Catalase T (CTT1) in Saccharomyces cerevisiae [P06115]

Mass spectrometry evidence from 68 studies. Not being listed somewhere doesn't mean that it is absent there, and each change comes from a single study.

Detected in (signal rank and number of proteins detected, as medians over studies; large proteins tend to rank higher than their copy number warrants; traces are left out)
colonies — rank 270 of 2500 (1 study)
yeast bread (Triticum aestivum with Saccharomyces cerevisiae) — rank 210 of 1400 (1 study)
cultured cells — rank 930 of 3200 (58 studies, middle half 520 to 1400)

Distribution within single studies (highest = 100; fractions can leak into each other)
fractions of cultured cells: whole 100, ER membranes, Rtn1 immunoisolation 21, crude membranes 19, carbonate-washed membranes 16

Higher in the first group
Saccharomyces cerevisiae cells | stationary phase vs logarithmic phase, both in YPD medium | 6-fold (n=2)
wild-type Saccharomyces cerevisiae cells grown in SCD medium | tunicamycin (4 h) vs untreated | quantified only in WT tunicamycin 4 h (n=4)
wild-type Saccharomyces cerevisiae cells grown in SCD medium | tunicamycin (4 h) vs untreated, in rpn4 deletion cells | 6.8-fold (n=4)
Saccharomyces cerevisiae cultures (total lysate) | 37 °C for 30 min vs 25 °C | 15-fold (n=3)
Saccharomyces cerevisiae cultures (total lysate) | 42 °C for 30 min vs 25 °C | 14-fold (n=3)
soluble fraction of Saccharomyces cerevisiae cultures | 37 °C for 30 min vs 25 °C | 13-fold (n=6)
soluble fraction of Saccharomyces cerevisiae cultures | 42 °C for 30 min vs 25 °C | 5.7-fold (n=6)
whole-cell extracts of Saccharomyces cerevisiae cells sorted by replicative age | replicatively aged vs young cells, both under caloric restriction | 7.1-fold (n=3)
Saccharomyces cerevisiae cells | 42 °C for 60 min vs 25 °C, wild type | 18-fold (n=3)
Saccharomyces cerevisiae cells | 37 °C for 60 min vs 25 °C, wild type | 32-fold (n=2)
Saccharomyces cerevisiae anchor-away strain cells | 42 °C for 30 min vs 25 °C, control strain | 150-fold (n=3)
Saccharomyces cerevisiae BY4741 yeast cells | spe1 deletion vs wild type, both under 6 h nitrogen starvation | 1.7-fold (n=4)
Saccharomyces cerevisiae BY4741 yeast cells | GC7 vs no GC7, both in spe1 deletion under 6 h nitrogen starvation | 1.6-fold (n=4)
Saccharomyces cerevisiae homogenic eIF4G1-only strain cells grown in SCD medium | H2O2 (0.4 mM, 1 h) vs unstressed, eIF4G1-only strain | 2.3-fold (n=4)
formaldehyde cross-linked total lysate (low-speed clarified) of Saccharomyces cerevisiae cells expressing Myc-tagged Tpk3 | heat stress (39 C) vs unstressed | 6.4-fold (n=3)
high-speed sedimentation fractions of cross-linked lysate of Saccharomyces cerevisiae cells expressing Myc-tagged Tpk3 | heat stress (39 C) vs unstressed, supernatant fraction | 5.9-fold (n=3)
Saccharomyces cerevisiae BY4741 cells | 2 h glycerol at 37°C vs glucose, wild type | 4.3-fold (n=4)
clarified lysate of Saccharomyces cerevisiae BY4742 cells from log-phase culture | desiccated and rehydrated soluble fraction vs total lysate | 1.8-fold (n=3)
Saccharomyces cerevisiae cells | ethanol vs glucose as carbon source, wild type | 71-fold (n=4)
haploid Saccharomyces cerevisiae cells grown in SCD medium | prior heat shock vs no heat shock, 1 h glucose starvation | 8-fold (n=4)
haploid Saccharomyces cerevisiae cells grown in SCD medium | prior heat shock vs no heat shock, 20 h glucose starvation | 6.2-fold (n=4)
haploid Saccharomyces cerevisiae cells grown in SCD medium | prior heat shock vs no heat shock, 1 h glucose starvation with antimycin A | 7.3-fold (n=4)
haploid Saccharomyces cerevisiae cells grown in SCD medium | prior heat shock vs no heat shock, 20 h glucose starvation with antimycin A | 7.6-fold (n=4)

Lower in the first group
Saccharomyces cerevisiae P1 strain colonies grown 4 days on GMA medium | whi2 deletion vs wild type | 1.7-fold (n=3)
Saccharomyces cerevisiae P1 strain colonies grown 4 days on GMA medium | psr1 psr2 double deletion vs wild type | 2.2-fold (n=3)
glucose-limited chemostat cultures of Saccharomyces cerevisiae CEN.PK113-7D | two-compartment scale-down system with glucose gradients vs single well-mixed chemostat | 8-fold (n=18)
Saccharomyces cerevisiae cells | Hsf1 depletion with Msn2/Msn4 deletion vs wild type, at 37 °C for 60 min | quantified only in WT pellet 37C (n=3)
Saccharomyces cerevisiae cells | Hsf1 depletion with Msn2/Msn4 deletion vs wild type, at 42 °C for 60 min | quantified only in WT pellet 42C (n=3)
Saccharomyces cerevisiae anchor-away strain cells | Hsf1 depletion with Msn2/Msn4 deletion vs control strain, at 37 °C for 30 min | quantified only in Control 37C (n=3)
Saccharomyces cerevisiae anchor-away strain cells | Hsf1 depletion with Msn2/Msn4 deletion vs control strain, at 42 °C for 30 min | quantified only in Control 42C (n=3)
Saccharomyces cerevisiae cells grown on synthetic minimal glucose medium for 24 h | PMR1 deletion vs wild type | 2.3-fold (n=3)
exponentially growing Saccharomyces cerevisiae W303 cells in YEPD medium at 25 °C | ubc4 deletion vs wild type | 1.5-fold (n=3)
Saccharomyces cerevisiae whole-cell lysates from liquid culture | Cdc48 C115S mutant vs wild type, at 24 h of growth | 2.3-fold (n=4)
Saccharomyces cerevisiae W303-derived yeast cells | pho81 deletion vs wild type, both under phosphate starvation | 3.1-fold (n=3)
Saccharomyces cerevisiae W303-derived yeast cells | atg13 pho81 double deletion vs wild type, both under phosphate starvation | 2.8-fold (n=3)
Saccharomyces cerevisiae W303-derived yeast cells | atg13 deletion vs wild type, both under nitrogen starvation | 1.8-fold (n=3)
Saccharomyces cerevisiae W303-derived yeast cells | atg13 pho81 double deletion vs wild type, both under nitrogen starvation | 1.9-fold (n=3)
whole-cell homogenate of Saccharomyces cerevisiae (strain SSY122) cells grown in SCD medium | 8 mM DTT (2 h) vs untreated | 4.6-fold (n=3)
whole-cell lysates of W303 yeast expressing V5-Pdr3 | Su9 presequence-Mge1 vs native Mge1, both under PSD1 overexpression stress | 3.1-fold (n=3)
whole cells of Saccharomyces cerevisiae strain BY4741 | oleate vs glucose as carbon source | 2.4-fold (n=4)

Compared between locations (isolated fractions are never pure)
Saccharomyces cerevisiae cells expressing Elo3 bait grown in SCD complete medium | Elo3-isolated ER membranes vs whole cell lysate | 6.1-fold lower (n=3)
Saccharomyces cerevisiae cells expressing Rtn1 bait grown in SCD complete medium | Rtn1-isolated ER membranes vs whole cell lysate | 4.3-fold lower (n=3)

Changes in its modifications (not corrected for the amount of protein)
S434 phosphorylation (P06115): Saccharomyces cerevisiae cells grown in SD medium | 8 days of starvation vs exponential growth, both untreated | quantified only in day 8 untreated (n=3)